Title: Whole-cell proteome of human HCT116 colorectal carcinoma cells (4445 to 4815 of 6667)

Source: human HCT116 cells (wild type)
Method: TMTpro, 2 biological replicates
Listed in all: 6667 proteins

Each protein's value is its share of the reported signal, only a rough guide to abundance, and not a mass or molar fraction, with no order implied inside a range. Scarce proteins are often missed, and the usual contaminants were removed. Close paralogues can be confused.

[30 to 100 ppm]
ATP-binding cassette sub-family A member 2 (ABCA2); Aftiphilin (AFTPH); Cotranscriptional regulator ARB2A (ARB2A); Rho guanine nucleotide exchange factor 17 (ARHGEF17); cAMP-regulated phosphoprotein 19 (ARPP19); V-type proton ATPase subunit S1 (ATP6AP1); BTB/POZ domain-containing protein 1 (BTBD1); C1GALT1-specific chaperone 1 (C1GALT1C1); Cyclin-L2 (CCNL2); Cilia- and flagella-associated protein 36 (CFAP36); CBY1-interacting BAR domain-containing protein 1 (CIBAR1); Claudin-3 (CLDN3); CKLF-like MARVEL transmembrane domain-containing protein 6 (CMTM6); CCR4-NOT transcription complex subunit 11 (CNOT11); DEP domain-containing mTOR-interacting protein (DEPTOR); DnaJ homolog subfamily C member 17 (DNAJC17).
2-(3-amino-3-carboxypropyl)histidine synthase subunit 2 (DPH2); Kinetochore-associated protein DSN1 homolog (DSN1); EEF1A lysine methyltransferase 2 (EEF1AKMT2); Echinoderm microtubule-associated protein-like 1 (EML1); F-box only protein 21 (FBXO21); High mobility group protein 20A (HMG20A); Isochorismatase domain-containing protein 2 (ISOC2); Lysine-specific demethylase 5A (KDM5A); Lysine-rich nucleolar protein 1 (KNOP1); Small kinetochore-associated protein (KNSTRN); U6 snRNA-associated Sm-like protein LSm3 (LSM3); Small ribosomal subunit protein mS33 (MRPS33); Microtubule cross-linking factor 1 (MTCL1); Myosin regulatory light chain 12B (MYL12B); Cytoplasmic protein NCK2 (NCK2); Nuclear receptor coactivator 3 (NCOA3).
NADH dehydrogenase [ubiquinone] 1 alpha subcomplex subunit 8 (NDUFA8); Neuralized-like protein 4 (NEURL4); Uncharacterized protein NKAPD1 (NKAPD1); Tudor-interacting repair regulator protein (NUDT16L1); Oxidoreductase-like domain-containing protein 1 (OXLD1); Proteasomal ATPase-associated factor 1 (PAAF1); Polyadenylate-binding protein-interacting protein 2 (PAIP2); Polycomb group RING finger protein 5 (PCGF5); Phosphorylated adapter RNA export protein (PHAX); Piezo-type mechanosensitive ion channel component 1 (PIEZO1); Type 1 phosphatidylinositol 4,5-bisphosphate 4-phosphatase (PIP4P1); Pleckstrin homology domain-containing family A member 1 (PLEKHA1); Protein O-glucosyltransferase 1 (POGLUT1); Serine/threonine-protein phosphatase PP1-gamma catalytic subunit (PPP1CC); Ras-related protein Rab-8B (RAB8B); Putative ribosome-binding factor A, mitochondrial (RBFA).
RNA-binding protein 5 (RBM5); Retinol dehydrogenase 13 (RDH13); E3 ubiquitin-protein ligase RNF216 (RNF216); Lysine-specific demethylase 9 (RSBN1); NAD-dependent protein deacetylase sirtuin-1 (SIRT1); Sulfate transporter (SLC26A2); Glucose-6-phosphate exchanger SLC37A4 (SLC37A4); SNARE-associated protein Snapin (SNAPIN); Transcription factor Sp1 (SP1); Transcription factor Sp2 (SP2); Sperm-associated antigen 1 (SPAG1); Translocon-associated protein subunit delta (SSR4); Syntaxin-10 (STX10); TAF5-like RNA polymerase II p300/CBP-associated factor-associated factor 65 kDa subunit 5L (TAF5L); Protein TANC1 (TANC1); TBC1 domain family member 7 (TBC1D7).
E3 ubiquitin-protein ligase TRIM37 (TRIM37); Tetratricopeptide repeat protein 38 (TTC38); Tetratricopeptide repeat protein 39A (TTC39A); Twinkle mtDNA helicase (TWNK); Ubiquitin-associated and SH3 domain-containing protein B (UBASH3B); Tryptophan--tRNA ligase, mitochondrial (WARS2); Protein WWC3 (WWC3); Palmitoyltransferase ZDHHC17 (ZDHHC17); Zinc finger protein 644 (ZNF644).

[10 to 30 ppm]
Isobutyryl-CoA dehydrogenase, mitochondrial (ACAD8); Acyl-CoA-binding domain-containing protein 6 (ACBD6); Acyl-CoA-binding domain-containing protein 7 (ACBD7); Disintegrin and metalloproteinase domain-containing protein 17 (ADAM17); Adenylate cyclase type 3 (ADCY3); 2-aminoethanethiol dioxygenase (ADO); Protein argonaute-1 (AGO1); 1-acyl-sn-glycerol-3-phosphate acyltransferase delta (AGPAT4); Dolichyl pyrophosphate Man9GlcNAc2 alpha-1,3-glucosyltransferase (ALG6); Polyunsaturated fatty acid 5-lipoxygenase (ALOX5); AP-1 complex subunit sigma-1A (AP1S1); Amyloid beta precursor like protein 2 (APLP2); Arfaptin-2 (ARFIP2); ARL14 effector protein (ARL14EP); ADP-ribosylation factor-like protein 15 (ARL15); Arrestin domain-containing protein 1 (ARRDC1); Autophagy-related protein 9A (ATG9A); Sodium/potassium-transporting ATPase subunit alpha-3 (ATP1A3).
Probable phospholipid-transporting ATPase IIA (ATP9A); ATR-interacting protein (ATRIP); Tyrosine-protein kinase receptor UFO (AXL); Beta-1,3-glucosyltransferase (B3GLCT); B-cell CLL/lymphoma 7 protein family member C (BCL7C); Mitochondrial chaperone BCS1 (BCS1L); Transcription factor TFIIIB component B'' homolog (BDP1); Baculoviral IAP repeat-containing protein 2 (BIRC2); RecQ-like DNA helicase BLM (BLM); Bromodomain-containing protein 1 (BRD1); Transcription factor IIIB 90 kDa subunit (BRF1); BUD13 homolog (BUD13); Protein C10 (C12orf57); Uncharacterized protein C14orf119 (C14orf119); Ashwin (C2orf49); Uncharacterized protein C3orf38 (C3orf38); Calcium/calmodulin-dependent protein kinase type IV (CAMK4); Caspase-2 (CASP2).
Caspase-3 (CASP3); Caveolae-associated protein 3 (CAVIN3); Coiled-coil domain-containing protein 91 (CCDC91); G2/mitotic-specific cyclin-B1 (CCNB1); Cyclin-Y (CCNY); CD59 glycoprotein (CD59); Borealin (CDCA8); Cyclin-dependent kinase 17 (CDK17); Centromere protein N (CENPN); Ceramide synthase 2 (CERS2); Centrin-3 (CETN3); Glutathione-specific gamma-glutamylcyclotransferase 2 (CHAC2); Chromodomain-helicase-DNA-binding protein 6 (CHD6); Protein cholesin (CHLSN); Charged multivesicular body protein 2b (CHMP2B); COX assembly mitochondrial protein 2 homolog (CMC2); Cytochrome c oxidase assembly factor 7 (COA7); Bifunctional coenzyme A synthase (COASY).
Heme A synthase COX15 (COX15); Cartilage-associated protein (CRTAP); CST complex subunit CTC1 (CTC1); Carboxy-terminal domain RNA polymerase II polypeptide A small phosphatase 1 (CTDSP1); Cathepsin Z (CTSZ); Protein CUSTOS (CUSTOS); Dysbindin domain-containing protein 1 (DBNDD1); Discoidin, CUB and LCCL domain-containing protein 2 (DCBLD2); Dynactin subunit 5 (DCTN5); DCN1-like protein 3 (DCUN1D3); Dehydrogenase/reductase SDR family member 7B (DHRS7B); Divergent protein kinase domain 2A (DIPK2A); Dynein axonemal assembly factor 10 (DNAAF10); DnaJ homolog subfamily B member 6 (DNAJB6); Docking protein 1 (DOK1); Protein DPCD (DPCD); Sister chromatid cohesion protein DCC1 (DSCC1); Dual specificity protein phosphatase 12 (DUSP12).
Segment polarity protein dishevelled homolog DVL-2 (DVL2); Cytoplasmic dynein 2 intermediate chain 2 (DYNC2I2); Cytoplasmic dynein 2 light intermediate chain 1 (DYNC2LI1); Ephrin-B2 (EFNB2); Etoposide-induced protein 2.4 homolog (EI24); Eukaryotic translation initiation factor 1 (EIF1); EARP and GARP complex-interacting protein 1 (EIPR1); Band 4.1-like protein 4B (EPB41L4B); Ephrin type-B receptor 2 (EPHB2); Ephrin type-B receptor 4 (EPHB4); Receptor tyrosine-protein kinase erbB-2 (ERBB2); Endoplasmic reticulum-Golgi intermediate compartment protein 3 (ERGIC3); Protein FAM234A (FAM234A); Protein FAM83F (FAM83F); Protein FAM8A1 (FAM8A1); F-box/LRR-repeat protein 18 (FBXL18); Fasciculation and elongation protein zeta-2 (FEZ2); Peptidyl-prolyl cis-trans isomerase FKBP2 (FKBP2).
FLYWCH family member 2 (FLYWCH2); Fibronectin type III and SPRY domain-containing protein 1 (FSD1); tRNA (cytidine(32)/guanosine(34)-2'-O)-methyltransferase (FTSJ1); N-acetylgalactosamine-6-sulfatase (GALNS); Polypeptide N-acetylgalactosaminyltransferase 1 (GALNT1); Polypeptide N-acetylgalactosaminyltransferase 14 (GALNT14); Ganglioside-induced differentiation-associated protein 2 (GDAP2); Gem-associated protein 2 (GEMIN2); Gem-associated protein 7 (GEMIN7); ADP-ribosylation factor-binding protein GGA3 (GGA3); Alpha-galactosidase A (GLA); D-glucuronyl C5-epimerase (GLCE); Guanine nucleotide-binding protein G(i) subunit alpha-1 (GNAI1); GPN-loop GTPase 1 (GPN1); Growth factor receptor-bound protein 7 (GRB7); 2-hydroxyacyl-CoA lyase 1 (HACL1); HAUS augmin-like complex subunit 7 (HAUS7); Haloacid dehalogenase-like hydrolase domain-containing protein 2 (HDHD2).
Haloacid dehalogenase-like hydrolase domain-containing protein 3 (HDHD3); Adenosine 5'-monophosphoramidase HINT3 (HINT3); HLA class I histocompatibility antigen, alpha chain E (HLA-E); Homer protein homolog 3 (HOMER3); Heat shock 70 kDa protein 1-like (HSPA1L); Interferon-related developmental regulator 1 (IFRD1); Intraflagellar transport protein 172 homolog (IFT172); Iron-sulfur cluster assembly enzyme ISCU (ISCU); Integrin beta-5 (ITGB5); Integral membrane protein 2B (ITM2B); Intersectin-1 (ITSN1); Katanin p60 ATPase-containing subunit A-like 1 (KATNAL1); BTB/POZ domain-containing protein KCTD3 (KCTD3); Lysine-specific demethylase 5C (KDM5C); KH homology domain-containing protein 4 (KHDC4); Kinesin-associated protein 3 (KIFAP3); Kelch-like protein 26 (KLHL26); Histone-lysine N-methyltransferase 2D (KMT2D).
Protein KTI12 homolog (KTI12); Lysosome-associated membrane glycoprotein 2 (LAMP2); Leucine carboxyl methyltransferase 1 (LCMT1); tRNA wybutosine-synthesizing protein 4 (LCMT2); Legumain (LGMN); LIM domain kinase 1 (LIMK1); Lipase maturation factor 2 (LMF2); Leucine-rich repeat-containing protein 42 (LRRC42); Volume-regulated anion channel subunit LRRC8B (LRRC8B); Leucine-rich repeat flightless-interacting protein 2 (LRRFIP2); Lipolysis-stimulated lipoprotein receptor (LSR); Complex III assembly factor LYRM7 (LYRM7); Microtubule-associated protein 1 light chain 3 beta (MAP1LC3B); Microtubule-associated protein 2 (MAP2); Mitogen-activated protein kinase kinase kinase 4 (MAP3K4); Mitogen-activated protein kinase kinase kinase 7 (MAP3K7); Microspherule protein 1 (MCRS1); Chromatin modification-related protein MEAF6 (MEAF6).
Myocyte-specific enhancer factor 2D (MEF2D); Ribosome assembly protein METTL17, mitochondrial (METTL17); tRNA N(3)-cytidine methyltransferase METTL2B (METTL2B); Mesoderm induction early response protein 1 (MIER1); Ubiquitin carboxyl-terminal hydrolase MINDY-3 (MINDY3); Misshapen-like kinase 1 (MINK1); Protein MIX23 (MIX23); Molybdopterin synthase sulfur carrier subunit (MOCS2); Mortality factor 4-like protein 1 (MORF4L1); Melanoregulin (MREG); Large ribosomal subunit protein bL17m (MRPL17); Small ribosomal subunit protein mS40 (MRPS18B); MutS protein homolog 5 (MSH5); Mesothelin (MSLN); NADH-ubiquinone oxidoreductase chain 4 (MT-ND4); NADH-ubiquinone oxidoreductase chain 5 (MT-ND5); Metallothionein-1E (MT1E); Microtubule cross-linking factor 2 (MTCL2).
N-alpha-acetyltransferase 30 (NAA30); Arylamine N-acetyltransferase 1 (NAT1); Negative regulator of P-body association (NBDY); Nuclear receptor coactivator 2 (NCOA2); Nuclear receptor coactivator 5 (NCOA5); NADH dehydrogenase [ubiquinone] 1 subunit C2 (NDUFC2); Nebulin (NEB); Nectin-2 (NECTIN2); Neuroguidin (NGDN); Neugrin (NGRN); Nischarin (NISCH); NK-tumor recognition protein (NKTR); Neuroplastin (NPTN); Nuclear receptor-binding protein 2 (NRBP2); Iron-sulfur cluster transfer protein NUBPL (NUBPL); Oxysterol-binding protein 2 (OSBP2); Oxidoreductase NAD-binding domain-containing protein 1 (OXNAD1); P2X purinoceptor 4 (P2RX4).
Prolyl 3-hydroxylase 3 (P3H3); Protein kinase C and casein kinase substrate in neurons protein 1 (PACSIN1); Presenilin-associated rhomboid-like protein, mitochondrial (PARL); PDZ and LIM domain protein 3 (PDLIM3); Peroxisomal membrane protein 11B (PEX11B); Pyroglutamyl-peptidase 1 (PGPEP1); Histone lysine demethylase PHF8 (PHF8); Phosphorylase b kinase regulatory subunit alpha, skeletal muscle isoform (PHKA1); Phosphatidylinositol 4-kinase type 2-beta (PI4K2B); Progesterone-induced-blocking factor 1 (PIBF1); Phosphatidylinositol 4,5-bisphosphate 3-kinase catalytic subunit alpha isoform (PIK3CA); Phosphatidylinositol 3-kinase regulatory subunit alpha (PIK3R1); Pleckstrin homology domain-containing family M member 2 (PLEKHM2); Probable thioesterase PNKD (PNKD); Peptidyl-prolyl cis-trans isomerase C (PPIC); Serine/threonine-protein phosphatase 2A 56 kDa regulatory subunit gamma isoform (PPP2R5C); 5'-AMP-activated protein kinase subunit gamma-2 (PRKAG2); Pre-mRNA-splicing factor 18 (PRPF18).
26S proteasome non-ATPase regulatory subunit 10 (PSMD10); Proteasome assembly chaperone 4 (PSMG4); Receptor-type tyrosine-protein phosphatase kappa (PTPRK); PWWP domain-containing protein 2A (PWWP2A); Queuine tRNA-ribosyltransferase accessory subunit 2 (QTRT2); Rab11 family-interacting protein 5 (RAB11FIP5); Ras-related protein Rab-17 (RAB17); Ras-related protein Rab-2B (RAB2B); Ras-related protein Rab-31 (RAB31); Ras-related protein Rab-3D (RAB3D); E3 ubiquitin-protein ligase RAD18 (RAD18); Rap guanine nucleotide exchange factor 1 (RAPGEF1); Ras GTPase-activating protein nGAP (RASAL2); RNA-binding protein 45 (RBM45); RNA-binding protein 47 (RBM47); Roquin-1 (RC3H1); RCC1-like G exchanging factor-like protein (RCC1L); REST corepressor 2 (RCOR2).
DNA-binding protein REPIN1 (REPIN1); RE1-silencing transcription factor (REST); Refilin-B (RFLNB); Ribonuclease H2 subunit B (RNASEH2B); E3 ubiquitin ligase RNF121 (RNF121); E3 ubiquitin-protein ligase RNF14 (RNF14); RING finger protein 214 (RNF214); Putative RNA polymerase II subunit B1 CTD phosphatase RPAP2 (RPAP2); Protein RUFY3 (RUFY3); Sterile alpha motif domain-containing protein 9 (SAMD9); Histone deacetylase complex subunit SAP30 (SAP30); Small COPII coat GTPase SAR1B (SAR1B); Syndecan-4 (SDC4); Serine dehydratase-like (SDSL); Selenide, water dikinase 2 (SEPHS2); Scm-like with four MBT domains protein 1 (SFMBT1); SAGA-associated factor 29 (SGF29); Leucine-rich repeat protein SHOC-2 (SHOC2).
SKA complex subunit 1 (SKA1); Reduced folate transporter (SLC19A1); Choline transporter-like protein 2 (SLC44A2); Telomerase-binding protein EST1A (SMG6); Acid sphingomyelinase-like phosphodiesterase 3b (SMPDL3B); Synaptosomal-associated protein 29 (SNAP29); Sorting nexin-12 (SNX12); Son of sevenless homolog 1 (SOS1); Nuclear autoantigen Sp-100 (SP100); Spermatogenesis-associated protein 20 (SPATA20); Spindlin-1 (SPIN1); Spindlin interactor and repressor of chromatin-binding protein (SPINDOC); Serine/arginine-rich splicing factor 4 (SRSF4); Microtubule nucleation factor SSNA1 (SSNA1); STE20-related kinase adapter protein alpha (STRADA); Syntaxin-6 (STX6); Synaptogyrin-2 (SYNGR2); Protein SYS1 homolog (SYS1).
SUZ RNA-binding domain-containing (SZRD1); Mitochondrial import inner membrane translocase subunit Tim10 (TIMM10); Mitochondrial import inner membrane translocase subunit Tim23 (TIMM23); TLC domain-containing protein 4 (TLCD4); Transducin-like enhancer protein 3 (TLE3); Serine/threonine-protein kinase tousled-like 1 (TLK1); Transmembrane protein 131 (TMEM131); Transmembrane protein 209 (TMEM209); Transmembrane protein 245 (TMEM245); Cell cycle control protein 50A (TMEM30A); Tumor necrosis factor receptor superfamily member 10B (TNFRSF10B); TRAF2 and NCK-interacting protein kinase (TNIK); Tensin-3 (TNS3); DNA topoisomerase 2-binding protein 1 (TOPBP1); Torsin-3A (TOR3A); Trafficking protein particle complex subunit 13 (TRAPPC13); Tripartite motif-containing protein 16 (TRIM16); tRNA (adenine(58)-N(1))-methyltransferase, mitochondrial (TRMT61B).
Tetraspanin-31 (TSPAN31); Testis-specific Y-encoded-like protein 1 (TSPYL1); Pre-rRNA-processing protein TSR2 homolog (TSR2); Alpha-tocopherol transfer protein-like (TTPAL); Tubulin alpha-1A chain (TUBA1A); Speckle targeted PIP5K1A-regulated poly(A) polymerase (TUT1); Thioredoxin reductase 2, mitochondrial (TXNRD2); Ubiquitin-associated protein 1 (UBAP1); Ubiquitin carboxyl-terminal hydrolase isozyme L3 (UCHL3); Protein unc-93 homolog B1 (UNC93B1); Uncharacterized protein FLJ45252 (Uncharacterized); Cytochrome b-c1 complex subunit 9 (UQCR10); Upstream stimulatory factor 1 (USF1); Ubiquitin carboxyl-terminal hydrolase 16 (USP16); Ubiquitin carboxyl-terminal hydrolase 22 (USP22); Protein UXT (UXT); Vesicle-associated membrane protein 8 (VAMP8); Vacuolar ATPase assembly integral membrane protein VMA21 (VMA21).
Vacuolar ATPase assembly protein VMA22 (VMA22); WD repeat-containing protein 47 (WDR47); NEDD4-like E3 ubiquitin-protein ligase WWP2 (WWP2); Splicing factor YJU2 (YJU2); Zinc finger protein-like 1 (ZFPL1); Zinc finger protein 217 (ZNF217); Zinc finger protein 33B (ZNF33B); Zinc finger protein 654 (ZNF654); Zinc finger protein 706 (ZNF706); Zinc finger SWIM domain-containing protein 8 (ZSWIM8).